== Schizosaccharomyces pombe rpl1101 – Large ribosomal subunit protein uL5A [P0CT77] ==

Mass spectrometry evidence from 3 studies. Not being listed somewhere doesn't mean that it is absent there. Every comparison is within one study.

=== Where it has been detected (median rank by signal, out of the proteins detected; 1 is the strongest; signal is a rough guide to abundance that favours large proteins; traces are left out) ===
• cultured cells: no. 190 of 2400 (2 studies, 87 to 290)

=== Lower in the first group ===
• phosphate-free medium for 4 h vs before starvation — Schizosaccharomyces pombe whole-cell lysates — 1.3x
• phosphate-free medium for 8 h vs before starvation — Schizosaccharomyces pombe whole-cell lysates — 2.3x
• phosphate-free medium for 12 h vs before starvation — Schizosaccharomyces pombe whole-cell lysates — 2.6x
• phosphate-free medium for 24 h vs before starvation — Schizosaccharomyces pombe whole-cell lysates — 3.2x